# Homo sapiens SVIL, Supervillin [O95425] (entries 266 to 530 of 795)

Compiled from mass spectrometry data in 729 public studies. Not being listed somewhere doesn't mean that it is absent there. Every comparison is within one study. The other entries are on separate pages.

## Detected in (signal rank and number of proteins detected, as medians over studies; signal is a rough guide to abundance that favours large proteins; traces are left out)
A549-ACE2 cells (Homo sapiens with Severe acute respiratory syndrome coronavirus 2); rank 2300 of 6000 (2 studies, 2300 to 2400)
tumor pericytes; rank 2300 of 5600 (1 study)
cervical squamous cell carcinoma cells; rank 2400 of 6300 (1 study)
CD34+ hematopoietic stem/progenitor cells; rank 2600 of 7000 (1 study)
amnion; rank 1400 of 2100 (1 study)
HFF-1 cells (Homo sapiens with Human betaherpesvirus 5); rank 2200 of 5100 (1 study)
MCF7 cells; rank 2400 of 6100 (18 studies, middle half 1400 to 2700)
melanoma; rank 2600 of 7400 (2 studies, 1200 to 4100)
U251 cells; rank 2300 of 5400 (3 studies, 1900 to 4400)
A549-ACE2 cells; rank 2400 of 6000 (2 studies)
articular chondrocytes; rank 2600 of 7200 (1 study)
esophageal epithelium; rank 1500 of 2500 (1 study)
neural stem cells; rank 2800 of 8400 (2 studies, 2800 to 2900)
MNT-1 cells; rank 1900 of 3600 (1 study)
Tig120 fibroblasts; rank 1800 of 3500 (1 study)
A549-ACE2 cells (Homo sapiens with Severe acute respiratory syndrome-related coronavirus); rank 2400 of 5700 (1 study)
gastric cancer cell lines; rank 2700 of 7500 (1 study)
Huh7 cells; rank 2600 of 6800 (6 studies, 490 to 4200)
UM-UC-3 cells; rank 2000 of 4100 (2 studies, 1700 to 2400)
ABC-1 cells; rank 1800 of 3300 (1 study)
A375 cells; rank 2500 of 6100 (11 studies, middle half 1600 to 3400)
myospheres; rank 1600 of 2500 (1 study)
germinal vesicle oocytes; rank 2500 of 6000 (1 study)
liver; rank 2300 of 5300 (7 studies, 860 to 3100)
kidney organoids; rank 1900 of 3500 (1 study)
JHOC-5 cells; rank 2700 of 6900 (2 studies)
AGS cells; rank 2600 of 6400 (2 studies, 1800 to 3500)
HAP1 cells; rank 2800 of 7400 (6 studies, 1700 to 5000)
myotubes; rank 1700 of 2500 (1 study)
HBLAK cells; rank 1600 of 2400 (1 study)
NBL-S cells; rank 2100 of 3900 (1 study)
urothelial tumor cells; rank 2000 of 3700 (1 study)
HFF-1 cells; rank 2800 of 7200 (2 studies, 2700 to 2900)
thyroid gland; rank 2100 of 4100 (2 studies, 1700 to 2600)
adrenal gland; rank 2800 of 6900 (2 studies, 2500 to 3000)
trophoblast stem cells; rank 2400 of 5200 (2 studies, 1100 to 3700)
DAOY cells; rank 2600 of 5900 (2 studies, 2400 to 2700)
A431 cells; rank 3000 of 8000 (2 studies, 2600 to 3400)
SNU-387 cells; rank 2700 of 6300 (2 studies)
GAMG cells; rank 2900 of 7400 (1 study)
BJ-5ta cells; rank 2700 of 6400 (1 study)
aortic valve; rank 2100 of 3800 (1 study)
lung tumor; rank 2500 of 5700 (4 studies, 1000 to 3100)
HT-1080 cells; rank 3100 of 8500 (2 studies, 3000 to 3300)
skin tumor; rank 2700 of 6500 (1 study)
muscle-tendon tissue; rank 1900 of 3000 (1 study)
ERα-CALUX cells; rank 2300 of 4700 (1 study)
intestinal organoid monolayers (Homo sapiens with microbial community); rank 2700 of 6300 (1 study)
T-ALL cells; rank 3000 of 7500 (1 study)
colon; rank 2300 of 4400 (7 studies, 660 to 3000)
bone marrow stromal stem cells; rank 2100 of 3700 (1 study)
Hs 766T cells; rank 1800 of 2700 (1 study)
DLD-1 cells; rank 2400 of 4600 (7 studies, 1400 to 3000)
pancreatic islets; rank 2200 of 4100 (2 studies, 2100 to 2400)
placental villi (Homo sapiens with Zika virus); rank 2000 of 3200 (1 study)
T24 cells; rank 3100 of 7700 (2 studies, 2500 to 3700)
EA.hy926 cells; rank 3100 of 7900 (2 studies, 2300 to 4000)
MIA PaCa-2 cells; rank 2800 of 6100 (7 studies, 1600 to 3500)
embryoid bodies; rank 3100 of 7200 (1 study)
KM12 cells; rank 2700 of 5500 (2 studies, 2100 to 3200)
pancreatic cancer cell lines; rank 2100 of 3500 (1 study)
placental villi; rank 2100 of 3200 (1 study)
metastatic pancreatic ductal adenocarcinoma tumor; rank 3000 of 7000 (1 study)
UPMM3 cells; rank 2100 of 3200 (1 study)
2-cell embryo; rank 2900 of 6100 (1 study)
prostate cancer organoids; rank 3100 of 7100 (1 study)
liver metastasis; rank 3100 of 7000 (1 study)
HBEC3-KT cells; rank 2500 of 4600 (1 study)
pancreatic tumor epithelium; rank 2100 of 3200 (1 study)
EGI-1 cells; rank 2800 of 5800 (1 study)
retinal pigment epithelium; rank 3100 of 7100 (1 study)
frontal lobe; rank 2000 of 2900 (1 study)
glioma stem cells; rank 3400 of 8500 (2 studies, 2400 to 4400)
LPS141 cells; rank 3000 of 6600 (1 study)
Flp-In T-REx 293 cells; rank 3400 of 8300 (1 study)
EBC-1 cells; rank 3100 of 7100 (1 study)
SCaBER cells; rank 2700 of 5400 (1 study)
mammary xenograft tumor (Homo sapiens with Mus musculus); rank 3400 of 8100 (1 study)
medulloblastoma; rank 3300 of 7700 (2 studies, 1700 to 4900)
CuFi-5 cells; rank 2300 of 3700 (1 study)
SK-MEL-239 cells; rank 2600 of 4700 (1 study)
HCT116 cells; rank 3200 of 7000 (12 studies, middle half 2600 to 3800)
pancreatic cancer cells; rank 3000 of 6300 (3 studies, 1600 to 4000)
A549 cells (Homo sapiens with Influenza B virus); rank 2800 of 5300 (1 study)
memory T cells; rank 2800 of 5500 (1 study)
NCI-H1975 cells; rank 3400 of 7900 (1 study)
bile duct; rank 2600 of 4600 (1 study)
Mast97 cells; rank 3600 of 8700 (1 study)
differentiated neural progenitor cells; rank 3000 of 5900 (1 study)
transplanted colon organoids; rank 3200 of 6700 (1 study)
451Lu cells; rank 2500 of 4000 (1 study)
placenta barrier model; rank 3300 of 7000 (1 study)
induced hepatocytes; rank 3000 of 5900 (1 study)
RD cells; rank 3500 of 7700 (2 studies, 3200 to 3700)
LUHMES cells; rank 2700 of 4700 (2 studies, 2000 to 3400)
HepG2 cells; rank 3400 of 7200 (15 studies, middle half 2800 to 4400)
Kasumi-1 cells; rank 2600 of 4200 (1 study)
foreskin fibroblasts; rank 3400 of 7200 (1 study)
naive T cells; rank 2900 of 5400 (1 study)
blastocyst; rank 3000 of 5800 (1 study)
NCI-H660 cells; rank 3900 of 9500 (1 study)
SK-OV-3 cells; rank 2700 of 4400 (2 studies, 2100 to 3200)
H1299 cells; rank 3500 of 7500 (2 studies, 3300 to 3700)
colon goblet cells; rank 3300 of 6800 (1 study)
hepatocytes; rank 3000 of 5200 (1 study)
SW620 cells; rank 3400 of 6800 (3 studies, 3200 to 3500)
BeWo b30 cells; rank 2600 of 4000 (1 study)
HPAF-II cells; rank 2900 of 4900 (1 study)
temporal artery; rank 2700 of 4200 (1 study)
PEO1 cells; rank 3300 of 6300 (1 study)
RH36 cells; rank 2700 of 4300 (1 study)
colorectal tumor; rank 2600 of 4000 (3 studies, 1900 to 3400)
Ewing sarcoma cells; rank 3600 of 7300 (1 study)
KCNR cells; rank 4000 of 8700 (1 study)
BT-474 cells; rank 3200 of 5800 (4 studies, 1500 to 3900)
kidney; rank 3100 of 5400 (2 studies, 2900 to 3400)
T-REx-293 cells; rank 3600 of 7100 (2 studies, 3400 to 3800)
KM12SM cells; rank 3500 of 6700 (1 study)
Ewing sarcoma xenograft tumors (Homo sapiens with Mus musculus); rank 3200 of 5600 (1 study)
BE(2)-C cells; rank 3700 of 7400 (1 study)
A549 cells (Homo sapiens with Human adenovirus C serotype 5); rank 3200 of 5600 (1 study)
HEK293 cells; rank 3700 of 7100 (22 studies, middle half 2600 to 4000)
neural progenitor cells; rank 3800 of 7500 (2 studies, 3700 to 3900)
ovarian carcinoma; rank 2900 of 4400 (1 study)
OVCAR-3 cells; rank 4100 of 8700 (2 studies, 3800 to 4400)
MelJuSo cells; rank 3600 of 6700 (1 study)
SK-MEL-2 cells; rank 3600 of 6600 (1 study)
Panc-1 cells; rank 3600 of 6600 (5 studies, 840 to 4200)
CaOV3 cells; rank 3200 of 5000 (1 study)
143B cells; rank 3100 of 4500 (1 study)
U937 cells; rank 3900 of 7300 (1 study)
colon organoids; rank 4000 of 7500 (1 study)
SW480 cells; rank 4200 of 8200 (4 studies, 3700 to 5700)
exocrine pancreas; rank 3800 of 6700 (1 study)
iPSC-derived retinal pigment epithelium; rank 4000 of 7600 (1 study)
SaOS-2 cells; rank 3900 of 7000 (1 study)
induced pluripotent stem cells; rank 4200 of 7800 (9 studies, middle half 4000 to 4600)
SKOV3-IP1 cells; rank 3800 of 6300 (1 study)
patient-derived tumoroids; rank 3900 of 6600 (1 study)
kidney tubules; rank 3400 of 5000 (1 study)
iPSC-derived dopaminergic neurons; rank 4500 of 8800 (1 study)
SK-MEL-147 cells; rank 4300 of 8000 (1 study)
pancreas; rank 3800 of 6300 (2 studies, 3500 to 4200)
VL-17A cells; rank 3800 of 6100 (1 study)
KM12C cells; rank 4000 of 6800 (1 study)
RKO cells; rank 4200 of 7100 (2 studies, 3800 to 4500)
SH-SY5Y cells; rank 4600 of 8600 (6 studies, 1100 to 5100)
OV231 cells; rank 4300 of 7200 (1 study)
liver spheroids; rank 3900 of 5900 (1 study)
QBI-293 cells; rank 4200 of 7000 (1 study)
Jurkat cells; rank 4600 of 8100 (4 studies, 2300 to 6400)
AML cells; rank 3900 of 5800 (2 studies, 3800 to 4100)
NCI-H292 cells; rank 4000 of 6000 (1 study)
A375R cells; rank 3900 of 5600 (1 study)
HT-29 cells; rank 4900 of 9100 (3 studies, 2600 to 5400)
MM.1S cells; rank 4700 of 8300 (1 study)
HMC3 cells; rank 4700 of 8100 (2 studies, 4600 to 4700)
SW1463 cells; rank 4900 of 8600 (1 study)
1BR3-hTERT cells; rank 4600 of 7400 (1 study)
MFM223 and MDA-MB-231 cells; rank 4500 of 6900 (1 study)
HEK293T cells; rank 4600 of 7400 (7 studies, 2700 to 6900)
medulloblastoma tumor; rank 4900 of 8300 (1 study)
PSN1 cells; rank 5100 of 8900 (1 study)
HEK293 Flp-In cells; rank 5100 of 8400 (1 study)
leukemic stem/progenitor cells; rank 4900 of 7800 (1 study)
OV81.2 cells; rank 4700 of 7200 (1 study)
U1 cells (Homo sapiens with Human immunodeficiency virus 1); rank 4500 of 6400 (1 study)
Flp-In 293 cells; rank 4900 of 7700 (1 study)
iPSC-derived midbrain progenitor cells; rank 4600 of 6700 (1 study)
hESC-derived organoids; rank 4800 of 7200 (1 study)
mobilized peripheral blood CD34+ cells; rank 5200 of 8300 (1 study)
THP-1 cells; rank 4900 of 7100 (1 study)
IMR-90 cells; rank 5000 of 7500 (1 study)
BLM cells; rank 5100 of 7700 (1 study)
MAST109 cells; rank 5500 of 8700 (1 study)
SEM cells; rank 5600 of 8100 (1 study)
lymphoma cell lines; rank 5900 of 9100 (1 study)
trophectoderm-like cells; rank 6000 of 8600 (1 study)
Merkel cell carcinoma xenograft tumor (Homo sapiens with Mus musculus); rank 7000 of 11000 (1 study)

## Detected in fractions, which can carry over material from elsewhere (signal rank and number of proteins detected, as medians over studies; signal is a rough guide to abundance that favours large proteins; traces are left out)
T24 cells, extracellular matrix; rank 140 of 880 (1 study)
lung fibroblasts, extracellular matrix; rank 140 of 850 (1 study)
iPSC-derived cardiac fibroblast matrix, decellularized extracellular matrix; rank 440 of 5700 (1 study)
glioblastoma cells, mitochondria-associated membranes; rank 500 of 7500 (1 study)
aorta, whole extract; rank 300 of 2000 (1 study)
aorta, heparin cation exchange peak; rank 300 of 1900 (1 study)
RPE1 cells, chromatin; rank 490 of 4600 (1 study)
RPE-1 cells, cell-derived extracellular matrix; rank 260 of 1200 (1 study)
MRC-5 cells, membranes; rank 230 of 870 (1 study)
foreskin fibroblasts, nucleus; rank 700 of 4500 (1 study)
engineered vascular tissue, ECM-enriched extract (guanidine); rank 950 of 7800 (1 study)
fibroblasts, nucleus (Homo sapiens with Murine respirovirus); rank 1100 of 6600 (1 study)
fibroblasts, nucleus; rank 1100 of 6600 (1 study)
cerebral cortex, microvessels; rank 1100 of 6100 (1 study)
U2OS cells, chromatin; rank 820 of 3100 (1 study)
fibroblasts, organelles (Homo sapiens with Murine respirovirus); rank 1400 of 6700 (1 study)
fibroblasts, organelles; rank 1500 of 6700 (1 study)
MDA-MB-231 cells, nucleus; rank 1300 of 4600 (1 study)
angular gyrus, sarkosyl-insoluble fraction; rank 2200 of 7500 (1 study)
A549 cells, early endosomes (Homo sapiens with Influenza A virus); rank 2200 of 7400 (1 study)

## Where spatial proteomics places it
nucleus (UniProt gives cell membrane and cytoplasm); U2OS cells, CFBE41o- cells
plasma membrane; HFFF2 cells, fibroblasts

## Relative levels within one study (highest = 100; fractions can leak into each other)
pancreas cancer cell lines 100, thyroid cancer cells 93, ovary cancer cell lines 92, autonomic ganglia cancer cell lines 87, down to haematopoietic and lymphoid cancer cell lines 20
PC-3 cells 100, ABC-1 cells 11, RERF-LC-KJ cells 3
HCC1187 cells 100, HCC70 cells 73, BT-549 cells 67, HCC1954 cells 57, down to SK-BR-3 cells 23
HCC1143 cells 100, HCC38 cells 72, BT-20 cells 70, HCC1419 cells 65, down to T47D cells 31
hepatic stellate cells 100, liver sinusoidal endothelial cells 76, hepatocytes 11, Kupffer cells 1
HT-29 cells 100, induced pluripotent stem cells 86, RKO cells 53
embryoid bodies 100, foreskin fibroblasts 64, embryonic stem cells 46
Caki-2 cells 100, Caki-1 cells 68, A-498 cells 3, ACHN cells 2, down to ECRF24 cells 2
A375 cells 100, RPMI-7951 cells 93, SH-4 cells 57, SK-MEL-1 cells 54, down to G-361 cells 22
SU.86.86 cells 100, KYSE-270 cells 74, COR-L24 cells 18
HUVEC 100, iPSC-derived endothelial cells 76, induced pluripotent stem cells 13
SK-N-AS cells 100, CAL-33 cells 86, Jurkat cells 14, HEK293T cells 8
RPE1 cells 100, U2OS cells 70, HCT116 cells 46, HEK293T cells 16
HLF cells 100, HLE cells 83, SNU-387 cells 55, PH5CH hepatocytes 25, down to HuH-1 cells 3
NCI-H2030 cells 100, A431 cells 53, SK-MEL-2 cells 53, MCF7 cells 52, down to BLM cells 10
PANC-1 cells 100, HPAC cells 95, AsPC-1 cells 71, MIA PaCa-2 cells 48, down to Panc 10.05 cells 36
U2OS cells 100, A549 cells 61, HEK293 cells 52, MCF7 cells 48, down to K562 cells 7
HLF cells 100, HLE cells 84, SNU-387 cells 55, PH5CM-LTb1 cells 42, down to HuH-1 cells 3
NLF cells 100, NBL-S cells 88, SH-SY5Y cells 33
KURAMOCHI cells 100, IGROV1 cells 83, JHOC-5 cells 48, CaOV3 cells 35, down to A2780 cells 12
fractions of neural stem cells: nucleus 100, whole 47, cytosol 27
fractions of aorta: heparin cation exchange peak 100, whole extract 90, anion exchange late peak 31

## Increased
human 1BR3-hTERT immortalized fibroblasts; 6 Gy irradiation (48 h) vs untreated, in PBRM1 knockout cells: 2.1-fold (n=2)
human A1847 ovarian cancer cells; thalidomide-degrader-resistant vs parental: quantified only in Thal-resistant (n=4)
human A549 lung adenocarcinoma cells expressing ACE2 and H2B-mRFP, infected with SARS-CoV-2; MDM2 knockout vs non-targeting control, both infected with SARS-CoV-2: 1.7-fold (n=4)
human A549 lung adenocarcinoma cells; dexamethasone (1 µM, 48 h) vs untreated: 2.4-fold (n=4)
human acute myeloid leukaemia cells; TGS1 knockdown vs control shRNA: 1.7-fold (n=3)
human ASC/TERT1 adipose-derived mesenchymal stem cells carrying an empty vector; osteogenic induction for 14 days vs growth medium (day 0), mock control cells: 5-fold (n=3)
human ASC/TERT1 adipose-derived mesenchymal stem cells carrying a control shRNA vector; osteogenic induction for 14 days vs growth medium (day 0), control shRNA cells: 3.7-fold (n=3)
human BT-549 breast cancer cells vs human MCF-10A breast epithelial cells; BT-549 triple-negative breast cancer cells vs non-tumorigenic MCF-10A cells: 4.8-fold (n=9)
adipocytes differentiated in culture from stromal vascular fraction cells of human subcutaneous adipose tissue; rosiglitazone vs solvent control: 1.7-fold (n=7)
embryoid bodies differentiated from human hi12 iPSCs vs human hi12 induced pluripotent stem cells; embryoid bodies vs iPSCs: 1.4-fold (n=3)
embryoid bodies differentiated from human H9 embryonic stem cells vs human H9 embryonic stem cells; embryoid body differentiation vs undifferentiated stem cells: 1.5-fold (n=3)
embryoid bodies differentiated from human HS980 embryonic stem cells vs human HS980 embryonic stem cells; embryoid body differentiation vs undifferentiated stem cells: 2.2-fold (n=3)
human EW-3 Ewing sarcoma cells with doxycycline-inducible EWSR1-ERG shRNA; doxycycline-induced EWSR1-ERG knockdown vs untreated: 1.9-fold (n=3)
human GSC456 glioblastoma stem cells; YRDC knockdown vs control knockdown, both in high threonine medium: 2.4-fold (n=4)
human HEK293 Flp-In T-REx cells with tetracycline-induced KRAS-APEX2 fusion; KRAS G13D vs wild-type KRAS expression: 1.6-fold (n=3)
human HEK293 cells; MRPS27 knockout vs wild type: 3.7-fold (n=4)
human HEK293 cells; MRPS31 knockout vs wild type: 2.2-fold (n=4)
human HEK293 cells; COX6B1 knockout vs wild type: 1.7-fold (n=3)
human HEK293 cells; ATP5F1B knockout vs wild type: 2.5-fold (n=3)
human HEK293 cells; SDHA knockout vs control: 2-fold (n=3)
human HL-60 acute myeloid leukemia cells; venetoclax-azacitidine resistant subline vs parental: 1.8-fold (n=4)
human HMC3 microglial cells; Torin2 (24 h) vs DMSO: 1.6-fold (n=3)
human HT-1080 fibrosarcoma cells; miR-940 overexpression vs control pre-miR transfection: 9.5-fold (n=4)
NP-40-insoluble fraction of human IMR90 lung fibroblasts; replicative senescent vs proliferative: 1.6-fold (n=4)
NP-40-insoluble fraction of human IMR90 lung fibroblasts; replicative senescent vs proliferative, both ATP-supplemented: 1.7-fold (n=4)
NP-40-soluble fraction of human IMR90 lung fibroblasts; replicative senescent vs proliferative: 2.3-fold (n=4)
NP-40-soluble fraction of human IMR90 lung fibroblasts; replicative senescent vs proliferative, both ATP-supplemented: 2.2-fold (n=4)
total lysate of human IMR90 lung fibroblasts; replicative senescent vs proliferative: 1.9-fold (n=4)
proliferative early-passage human IMR90 lung fibroblasts; serum starvation (0.01% FBS, 1 day) vs complete medium: 1.8-fold (n=3)
induced hepatocytes differentiated from human iPSCs in culture vs human induced pluripotent stem cells; induced hepatocytes vs iPSCs, both control: 3.6-fold (n=5)
human hiPSC-derived Ngn2-induced neurons vs human hiPSCs; Ngn2-induced neurons (18 days) vs hiPSCs: 5.6-fold (n=2)
H9 human embryonic stem cells differentiating into induced neurons by NGN2 induction; day 1 vs day 0 of neuronal differentiation: 6.6-fold (n=2)
H9 human embryonic stem cells differentiating into induced neurons by NGN2 induction; day 2 vs day 0 of neuronal differentiation: 17-fold (n=2)
H9 human embryonic stem cells differentiating into induced neurons by NGN2 induction; day 4 vs day 0 of neuronal differentiation: 18-fold (n=2)
H9 human embryonic stem cells differentiating into induced neurons by NGN2 induction; day 6 vs day 0 of neuronal differentiation: 20-fold (n=2); this study has 3 more such comparisons
human iPSC-derived cells carrying doxycycline-inducible NGN2, cultured feeder-free; day 7 of neuronal induction vs undifferentiated iPSCs: 1.7-fold (n=3)
human iPSC-derived cells carrying doxycycline-inducible NGN2, cultured feeder-free; day 14 of neuronal induction vs undifferentiated iPSCs: 1.5-fold (n=3)
small extracellular vesicles from the supernatant of human iPSC-derived astrocytes; TNFα and IL-1β stimulation (14 days) vs unstimulated: 3.1-fold (n=5)
human iPSC-derived cardiomyocytes; day 60 vs day 5 of maturation, wild type: 8.9-fold (n=3)
human iPSC-derived endothelial cells vs human induced pluripotent stem cells; iPSC-derived endothelial cells (day 21) vs undifferentiated iPSCs: 6.2-fold (n=3)
human induced pluripotent stem cells differentiated into keratinocytes in culture; day 17 of differentiation vs day 0: 12-fold (n=5)
human KOLF2.1J iPSCs differentiated into neurons in culture; day 3 of neuronal differentiation vs undifferentiated iPSCs: 8.8-fold (n=5)